**40S ribosomal protein S24 (5565624), Aedes aegypti [Q8WQK7]**

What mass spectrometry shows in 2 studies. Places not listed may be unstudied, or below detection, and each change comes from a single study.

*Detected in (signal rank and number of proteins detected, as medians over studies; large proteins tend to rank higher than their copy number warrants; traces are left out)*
Aag-2 cells	no. 400 of 1400 (1 study)
embryo (Aedes aegypti with Wolbachia pipientis)	no. 660 of 1000 (1 study)
Aag-2 cells (Aedes aegypti with Chikungunya virus)	no. 770 of 1300 (1 study)